# Chlorocebus sabaeus DPCD (Deleted in primary ciliary dyskinesia homolog (mouse)) [A0A0D9QZN6]

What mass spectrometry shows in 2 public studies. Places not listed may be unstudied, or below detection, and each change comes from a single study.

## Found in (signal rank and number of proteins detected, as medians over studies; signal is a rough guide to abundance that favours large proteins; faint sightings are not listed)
Vero E6 cells; no. 2700 of 6100 (1 study)
Vero E6 cells (Chlorocebus sabaeus with Severe acute respiratory syndrome coronavirus 2); no. 3400 of 6100 (1 study)
COS-7 cells; no. 4300 of 7900 (1 study)

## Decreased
SARS-CoV-2 infection (24 h) vs mock, in Vero E6 African green monkey kidney cells: 1.3x (n=3)